## Mus musculus Fst Follistatin [P47931]

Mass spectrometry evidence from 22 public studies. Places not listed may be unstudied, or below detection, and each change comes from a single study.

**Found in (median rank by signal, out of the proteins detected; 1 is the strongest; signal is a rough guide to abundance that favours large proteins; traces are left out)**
• mammary tumor cells	#1200 of 2700 (1 study)
• Hepa 1-6 cells	#1800 of 4500 (1 study)
• podocytes	#2400 of 7400 (1 study)
• renal proximal tubule cells	#1300 of 2000 (1 study)
• mIMCD3 cells	#2600 of 5400 (1 study)
• ovary	#3300 of 7900 (1 study)
• thoracic aorta	#4100 of 7900 (1 study)
• lung fibroblasts	#4600 of 7100 (1 study)
• hepatoma cells	#5400 of 8600 (1 study)
• cortical neurons	#5800 of 8600 (1 study)

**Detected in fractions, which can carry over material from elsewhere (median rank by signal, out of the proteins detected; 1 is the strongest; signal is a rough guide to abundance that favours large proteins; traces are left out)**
• brain endothelial cells, culture medium	#74 of 2000 (1 study)
• MC3T3-E1 osteoblasts, extracellular vesicles	#58 of 650 (1 study)
• reprogrammed hepatocytes, culture medium	#150 of 1700 (1 study)
• 3T3-J2 fibroblasts, culture medium	#120 of 1100 (1 study)
• keratinocytes, culture medium	#88 of 330 (1 study)
• 8661 pancreatic cancer cells, culture medium	#360 of 2600 (1 study)

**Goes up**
• low-quality vs standard-quality feeder layer, medium at 6 h [conditioned medium of lethally irradiated mouse 3T3-J2 fibroblast feeder cells]: 2.3x (n=3)
• low-quality vs standard-quality feeder layer, medium at 16 h [conditioned medium of lethally irradiated mouse 3T3-J2 fibroblast feeder cells]: 1.7x (n=3)
• insulin (10 nM, 6 h) vs untreated [conditioned serum-free medium of differentiated C2C12 myotubes]: 1.7x (n=5)
• 72 h vs 0 h [mouse embryonic stem cell-derived gastruloids]: quantified only in 72 h (n=3)
• 96 h vs 0 h [mouse embryonic stem cell-derived gastruloids]: quantified only in 96 h (n=3)
• bleomycin-induced fibrosis at day 28 vs healthy day 0 [lung tissue of mice]: 2.8x (n=4)

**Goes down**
• trametinib plus nintedanib (3 days) vs untreated [secreted proteins in concentrated culture supernatant of mouse 9091 pancreatic cancer cells]: 4.5x (n=3)
• trametinib plus nintedanib (7 days) vs untreated [secreted proteins in concentrated culture supernatant of mouse 9091 pancreatic cancer cells]: 3.5x (n=3)
• 200 nM halofuginone (5 h) vs untreated, in eIF2α S/S cells [mouse embryonic fibroblasts with wild-type eIF2α (S/S)]: 1.3x (n=2)
• day 21 vs day 7 of osteogenic differentiation [matrix vesicles isolated from extracellular matrix of MC3T3-E1 mouse osteoblast cultures]: 1.9x (n=3)

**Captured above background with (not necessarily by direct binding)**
• LysoTag lysosome IP vs mock IP [anti-HA pull-downs from homozygous VPS35 D620N knock-in mouse embryonic fibroblasts]: 5.2x (n=6)